# Homo sapiens Fermitin family homolog 2 (FERMT2) (entries 1 to 243 of 972)

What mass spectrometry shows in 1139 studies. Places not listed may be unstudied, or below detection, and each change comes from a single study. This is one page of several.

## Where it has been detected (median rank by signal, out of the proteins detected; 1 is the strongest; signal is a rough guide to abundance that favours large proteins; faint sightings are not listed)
- meibomian gland carcinoma cells [no. 11 of 3800 (1 study)]
- mesangial cells [no. 65 of 6800 (1 study)]
- synovial membrane [no. 87 of 7000 (1 study)]
- blastocyst [no. 84 of 5800 (1 study)]
- osteoblasts [no. 140 of 7100 (1 study)]
- fibroblasts (Homo sapiens with Murine respirovirus) [no. 150 of 7300 (1 study)]
- kidney tubular epithelial cells [no. 190 of 9200 (1 study)]
- adipocytes [no. 130 of 3700 (2 studies, 120 to 150)]
- germinal vesicle oocytes [no. 170 of 6000 (1 study)]
- colon submucosa/wall [no. 120 of 3000 (1 study)]
- cervical squamous cell carcinoma cells [no. 200 of 6300 (1 study)]
- NCI-H1568 cells [no. 210 of 7200 (1 study)]
- urinary bladder [no. 180 of 4600 (1 study)]
- iPSC-derived endothelial cells [no. 230 of 6700 (1 study)]
- HFFF2 cells [no. 230 of 6700 (1 study)]
- HFFF-TERT fibroblasts [no. 240 of 6900 (2 studies, 140 to 340)]
- HFFF-TERT fibroblasts (Homo sapiens with Vaccinia virus) [no. 240 of 6900 (2 studies, 130 to 350)]
- MRC-5 cells (Homo sapiens with Simian adenovirus Y25 with Severe acute respiratory syndrome coronavirus 2) [no. 230 of 5900 (1 study)]
- thoracic aorta [no. 250 of 6800 (1 study)]
- cultured adipocytes [no. 240 of 6000 (1 study)]
- infrarenal aorta [no. 150 of 2300 (1 study)]
- iPSC-derived astrocytes (Homo sapiens with JC polyomavirus) [no. 280 of 7600 (1 study)]
- femoral artery [no. 200 of 3600 (1 study)]
- 2-cell embryo [no. 260 of 6100 (1 study)]
- lentoid bodies [no. 330 of 8700 (1 study)]
- glomerulus [no. 150 of 1700 (4 studies, 92 to 240)]
- hESC-derived organoids [no. 330 of 7200 (1 study)]
- HFFF-TERT fibroblasts (Homo sapiens with human cytomegalovirus) [no. 310 of 5800 (1 study)]
- subcutaneous adipose tissue [no. 230 of 3100 (4 studies, 170 to 460)]
- TIG-3 cells [no. 350 of 6700 (1 study)]
- umbilical artery [no. 100 of 500 (1 study)]
- iPSC-derived myoblasts [no. 350 of 5700 (1 study)]
- synovial fibroblasts [no. 360 of 6000 (1 study)]
- left atrium [no. 340 of 5300 (1 study)]
- GSC456 glioblastoma stem cells [no. 400 of 7000 (1 study)]
- renal proximal tubular epithelial cells (Homo sapiens with BK polyomavirus) [no. 410 of 7500 (1 study)]
- cardiac fibroblasts [no. 270 of 3200 (2 studies, 210 to 330)]
- bone marrow mesenchymal stem cells [no. 360 of 5500 (2 studies, 340 to 370)]
- SaOS-2 cells [no. 410 of 7000 (1 study)]
- endothelial cells [no. 320 of 4300 (1 study)]
- pleura [no. 370 of 5500 (1 study)]
- kidney cortex [no. 340 of 4600 (2 studies, 230 to 450)]
- bone marrow stromal stem cells [no. 310 of 3700 (1 study)]
- neuroblastoma cells [no. 310 of 3800 (1 study)]
- MRC-5 cells [no. 300 of 3500 (3 studies, 200 to 320)]
- skeletal muscle myotubes [no. 300 of 3400 (2 studies, 210 to 390)]
- bone marrow mesenchymal stromal cells [no. 360 of 4800 (2 studies, 150 to 570)]
- retinal pigment epithelium [no. 430 of 7100 (1 study)]
- placental villi (Homo sapiens with Zika virus) [no. 290 of 3200 (1 study)]
- cartilage chondrocytes [no. 290 of 3100 (1 study)]
- visceral adipose tissue [no. 250 of 2300 (3 studies, 200 to 250)]
- renal proximal tubular epithelial cells [no. 460 of 7500 (1 study)]
- Hs 578T cells [no. 400 of 5600 (2 studies, 320 to 480)]
- endometrial stromal cells [no. 190 of 1300 (1 study)]
- K029A cells [no. 440 of 6600 (1 study)]
- fibroblasts (Homo sapiens with human cytomegalovirus) [no. 440 of 6600 (1 study)]
- QBI-293 cells [no. 450 of 7000 (1 study)]
- glomeruli [no. 220 of 1600 (3 studies, 120 to 270)]
- bone marrow mesenchymal progenitor cells [no. 320 of 3500 (1 study)]
- mesenchymal stem cells [no. 380 of 4800 (4 studies, 260 to 1000)]
- bone marrow stromal cells [no. 300 of 2800 (2 studies, 180 to 410)]
- uterosacral ligament [no. 160 of 870 (1 study)]
- SGBS preadipocytes [no. 290 of 2600 (1 study)]
- ovarian clear cell carcinoma cells [no. 450 of 6100 (1 study)]
- fibroblasts [no. 450 of 5700 (6 studies, 150 to 1300)]
- mitral valve [no. 330 of 3000 (1 study)]
- iris [no. 320 of 2800 (1 study)]
- pancreatic stroma [no. 280 of 2000 (1 study)]
- chorionic villi [no. 240 of 1500 (1 study)]
- myoblasts [no. 320 of 2700 (2 studies, 150 to 490)]
- HLE-B3 cells [no. 430 of 4600 (1 study)]
- dental pulp stem cells [no. 420 of 4400 (1 study)]
- hepatic stellate cells [no. 520 of 6400 (1 study)]
- paraganglioma [no. 380 of 3500 (1 study)]
- lymph node perfusate [no. 250 of 1500 (1 study)]
- 1BR3-hTERT cells [no. 560 of 7400 (1 study)]
- kidney tubulointerstitium [no. 550 of 6800 (1 study)]
- HFFF-TERT fibroblasts (Homo sapiens with Human betaherpesvirus 5) [no. 560 of 7000 (2 studies, 280 to 850)]
- right atrium [no. 490 of 5200 (2 studies, 440 to 540)]
- LM2 cells [no. 590 of 7400 (1 study)]
- HFF-1 cells (Homo sapiens with Human betaherpesvirus 5) [no. 490 of 5100 (1 study)]
- carotid artery [no. 240 of 1200 (2 studies, 170 to 310)]
- osteosarcoma cells [no. 600 of 7100 (1 study)]
- BJ-5ta cells [no. 570 of 6400 (1 study)]
- differentiated neural progenitor cells [no. 560 of 5900 (1 study)]
- aortic smooth muscle cells [no. 530 of 5300 (1 study)]
- adipose-derived stem cells [no. 400 of 3100 (1 study)]
- brown adipocytes [no. 400 of 3100 (1 study)]
- PC-3 cells [no. 560 of 5800 (8 studies, middle half 440 to 690)]
- iPSC-derived cardioids [no. 500 of 4600 (1 study)]
- A2780 cells [no. 580 of 6100 (4 studies, 130 to 1700)]
- SK-N-BE(2) cells (Homo sapiens with Human alphaherpesvirus 3) [no. 550 of 5600 (1 study)]
- stem cell-derived cardiomyocyte aggregates [no. 470 of 4000 (1 study)]
- SKOV3-IP1 cells [no. 600 of 6300 (1 study)]
- HFFF2 cells (Homo sapiens with Human betaherpesvirus 5) [no. 620 of 6800 (1 study)]
- stem cell-derived cerebral organoids [no. 560 of 5600 (1 study)]
- NBL-S cells [no. 480 of 3900 (1 study)]
- tumor pericytes [no. 570 of 5600 (1 study)]
- placental villi [no. 440 of 3200 (1 study)]
- LX-2 cells [no. 660 of 7300 (2 studies, 350 to 970)]
- internal thoracic artery endothelial cells [no. 430 of 3000 (1 study)]
- right ventricle myocardium [no. 400 of 2600 (1 study)]
- carotid atherosclerotic plaque [no. 430 of 3000 (2 studies, 130 to 730)]
- hepatic progenitor cells [no. 460 of 3400 (1 study)]
- BT-549 cells [no. 600 of 5900 (4 studies, 240 to 1100)]
- BJ fibroblasts [no. 390 of 2500 (1 study)]
- NB1 cells [no. 720 of 8300 (2 studies, 290 to 1100)]
- astrocytes (Homo sapiens with Severe acute respiratory syndrome coronavirus 2) [no. 590 of 5600 (1 study)]
- seminal vesicle [no. 340 of 1800 (1 study)]
- ARPE-19 cells [no. 650 of 6600 (2 studies, 350 to 940)]
- cancer-associated fibroblasts [no. 660 of 6700 (2 studies, 230 to 1100)]
- left ventricle myocardium [no. 430 of 2700 (2 studies, 350 to 500)]
- appendix [no. 370 of 2000 (1 study)]
- valve interstitial cells [no. 710 of 7600 (1 study)]
- liver sinusoidal endothelial cells [no. 680 of 6800 (1 study)]
- SW1990 cells [no. 680 of 7000 (1 study)]
- KGN cells [no. 530 of 4100 (3 studies, 360 to 680)]
- C-28/I2 cells [no. 510 of 3800 (1 study)]
- HPNE cells [no. 590 of 4900 (1 study)]
- embryoid bodies [no. 710 of 7200 (1 study)]
- skin fibroblasts [no. 540 of 4100 (9 studies, middle half 380 to 980)]
- HFE145 cells [no. 410 of 2400 (1 study)]
- SK-N-BE(2) cells [no. 690 of 6600 (2 studies, 660 to 720)]
- iPSC-derived cardiac cells [no. 710 of 6800 (1 study)]
- BE(2)-C cells [no. 630 of 5400 (2 studies, 630 to 640)]
- Tig120 fibroblasts [no. 500 of 3500 (1 study)]
- KURAMOCHI cells [no. 610 of 5100 (1 study)]
- hepatocyte-like cells [no. 490 of 3300 (1 study)]
- cytotrophoblast progenitor cells [no. 470 of 2900 (1 study)]
- bladder cancer cell lines [no. 610 of 4900 (1 study)]
- myoblasts (Homo sapiens with Zika virus) [no. 500 of 3300 (1 study)]
- muscle-tendon tissue [no. 480 of 3000 (1 study)]
- Hs68 cells [no. 300 of 1200 (1 study)]
- trophectoderm-like cells [no. 820 of 8600 (1 study)]
- giant cell tumor of bone cells [no. 740 of 7000 (1 study)]
- midbrain organoids [no. 700 of 6300 (1 study)]
- lung microvascular endothelial cells [no. 600 of 4600 (1 study)]
- NLF cells [no. 530 of 3600 (1 study)]
- cholangiocytes [no. 780 of 7500 (1 study)]
- dermal fibroblasts [no. 660 of 5300 (10 studies, middle half 550 to 850)]
- embryonic stem cells [no. 770 of 7200 (5 studies, 340 to 1600)]
- articular chondrocytes [no. 570 of 4000 (2 studies, 440 to 690)]
- astrocytes (Homo sapiens with Human immunodeficiency virus 1 with Severe acute respiratory syndrome coronavirus 2) [no. 680 of 5600 (1 study)]
- heart left ventricle [no. 510 of 3100 (5 studies, 420 to 940)]
- WI-38 cells [no. 460 of 2500 (1 study)]
- placenta barrier model [no. 770 of 7000 (1 study)]
- prostate [no. 460 of 2500 (4 studies, 200 to 2800)]
- left ventricle [no. 660 of 5000 (5 studies, 410 to 1100)]
- olfactory neuroepithelial cells [no. 500 of 2900 (1 study)]
- iPSC-derived retinal pigment epithelium [no. 810 of 7600 (1 study)]
- pancreatic tumor [no. 660 of 5100 (4 studies, 340 to 870)]
- nasal mucosa [no. 460 of 2400 (2 studies, 410 to 520)]
- SH-SY5Y cells [no. 790 of 7100 (15 studies, middle half 550 to 1000)]
- 1321N1 cells [no. 990 of 11000 (1 study)]
- NCI-H838 cells [no. 540 of 3100 (1 study)]
- mammary epithelial and breast cancer cell lines [no. 630 of 4300 (1 study)]
- hTERT RPE-1 cells [no. 820 of 7100 (3 studies, 620 to 1100)]
- iPSC-derived cardiomyocytes [no. 560 of 3300 (7 studies, 360 to 1200)]
- SNU-423 cells [no. 800 of 6600 (1 study)]
- tumor [no. 780 of 6200 (1 study)]
- pancreatic tumor stroma [no. 440 of 1900 (1 study)]
- gastric tumor stroma [no. 390 of 1500 (1 study)]
- HFF cells infected with parasites (Toxoplasma gondii with Homo sapiens) [no. 630 of 4000 (1 study)]
- A549-hACE2 cells (Homo sapiens with Severe acute respiratory syndrome coronavirus 2) [no. 830 of 6700 (1 study)]
- sural nerve [no. 310 of 920 (1 study)]
- interventricular septum [no. 760 of 5400 (1 study)]
- NCI-H1650 cells [no. 600 of 3300 (1 study)]
- testis [no. 650 of 3900 (2 studies, 590 to 700)]
- gingival fibroblasts (Homo sapiens with Human alphaherpesvirus 1) [no. 750 of 5200 (1 study)]
- MDA-MB-231-LM2 cells [no. 780 of 5600 (1 study)]
- glioblastoma [no. 740 of 4800 (6 studies, 270 to 1500)]
- astrocytes [no. 670 of 4000 (3 studies, 350 to 980)]
- ERα-CALUX cells [no. 730 of 4700 (1 study)]
- A549-hACE2 cells [no. 870 of 6700 (1 study)]
- luminal progenitor cells [no. 810 of 5800 (1 study)]
- neuroepithelial stem cells [no. 620 of 3200 (1 study)]
- LN-229 cells [no. 580 of 2900 (1 study)]
- meninges [no. 570 of 2800 (2 studies, 210 to 930)]
- U2OS cells [no. 770 of 5000 (19 studies, middle half 590 to 1200)]
- pericytes [no. 880 of 6500 (1 study)]
- hippocampal graft (Homo sapiens with Mus musculus) [no. 960 of 7600 (1 study)]
- sputum [no. 490 of 2000 (1 study)]
- PC-3 and PC-3M cells [no. 560 of 2600 (1 study)]
- A1847 cells [no. 730 of 4400 (1 study)]
- SUM159PT cells [no. 830 of 5600 (5 studies, 670 to 1200)]
- decidua [no. 480 of 1900 (1 study)]
- Hep3B2.1-7 cells [no. 900 of 6600 (1 study)]
- ChiPS4 cells [no. 690 of 3900 (1 study)]
- MEL202 R625G-DEG cells [no. 1000 of 7900 (1 study)]
- 143B cells [no. 760 of 4500 (1 study)]
- Mast97 cells [no. 1100 of 8700 (1 study)]
- NCI-H2030 cells [no. 850 of 5600 (2 studies, 550 to 1200)]
- occipital artery [no. 740 of 4200 (1 study)]
- SK-OV-3 cells [no. 760 of 4400 (4 studies, 580 to 1600)]
- NCI-H660 cells [no. 1100 of 9500 (1 study)]
- dermal lymphatic endothelial cells [no. 790 of 4600 (1 study)]
- fibroblastic foci [no. 520 of 2000 (2 studies, 270 to 770)]
- 293T cells [no. 850 of 5400 (2 studies, 630 to 1100)]
- temporal artery [no. 760 of 4200 (1 study)]
- induced pluripotent stem cells [no. 980 of 7000 (20 studies, middle half 830 to 1500)]
- iPS cells [no. 730 of 3800 (4 studies, 700 to 1200)]
- SiHa cells [no. 440 of 1400 (1 study)]
- 293T cells (Homo sapiens with Severe acute respiratory syndrome coronavirus 2) [no. 1000 of 7600 (1 study)]
- breast [no. 600 of 2600 (5 studies, 280 to 1400)]
- vestibular schwannoma [no. 270 of 530 (1 study)]
- colon mucosa [no. 720 of 3700 (4 studies, 320 to 750)]
- cardiac organoids [no. 830 of 5000 (2 studies, 640 to 1000)]
- mammary gland [no. 370 of 950 (1 study)]
- lung tumor [no. 830 of 4700 (5 studies, 580 to 1900)]
- IMR-90 cells [no. 1000 of 7500 (1 study)]
- D283 Med cells [no. 1200 of 9600 (1 study)]
- foreskin fibroblasts [no. 660 of 3000 (3 studies, 290 to 780)]
- AC16 cells [no. 980 of 6500 (2 studies, 870 to 1100)]
- UM-UC-3 cells [no. 790 of 4100 (2 studies, 670 to 900)]
- glioblastoma tumor [no. 690 of 3100 (1 study)]
- BT12 cells [no. 600 of 2400 (1 study)]
- SCC13 cells [no. 820 of 4400 (1 study)]
- trophectoderm stem cells [no. 680 of 3000 (1 study)]
- olfactory mucosa [no. 720 of 3300 (1 study)]
- brain [no. 940 of 5700 (2 studies, 830 to 1100)]
- ovarian tumor [no. 1100 of 7300 (3 studies, 900 to 2200)]
- HFF-1 cells [no. 860 of 4700 (4 studies, 310 to 1100)]
- Flp-In 293 cells [no. 1100 of 7700 (1 study)]
- MCF7 and T47D cells [no. 1100 of 7400 (1 study)]
- Ewing sarcoma cells [no. 1100 of 7300 (1 study)]
- aortic endothelial cells [no. 1000 of 6100 (2 studies, 540 to 1500)]
- peripheral nerve [no. 270 of 450 (1 study)]
- HFF-1 cells (Homo sapiens with Monkeypox virus) [no. 710 of 3000 (1 study)]
- BLM cells [no. 1100 of 7700 (1 study)]
- exocrine pancreas parenchyma [no. 650 of 2500 (1 study)]
- HUVEC [no. 1000 of 6000 (7 studies, 460 to 1300)]
- differentiated SH-SY5Y cells [no. 480 of 1300 (1 study)]
- hCMEC/D3 cells [no. 980 of 5500 (2 studies, 850 to 1100)]
- kidney [no. 750 of 3200 (7 studies, 580 to 1700)]
- white matter [no. 960 of 5200 (2 studies, 880 to 1000)]
- DAOY cells [no. 1000 of 5900 (2 studies, 870 to 1200)]
- liver spheroids [no. 1000 of 5900 (1 study)]
- PNT1A cells [no. 980 of 5300 (1 study)]
- NCH82 cells [no. 690 of 2600 (1 study)]
- SiHa cells (Homo sapiens with Human papillomavirus type 16) [no. 850 of 3900 (1 study)]
- Caco-2 cells [no. 1100 of 6800 (3 studies)]
- SK-N-SH cells (Homo sapiens with Severe acute respiratory syndrome coronavirus 2) [no. 930 of 4600 (1 study)]
- coronary artery endothelial cells [no. 850 of 3900 (4 studies, 580 to 2400)]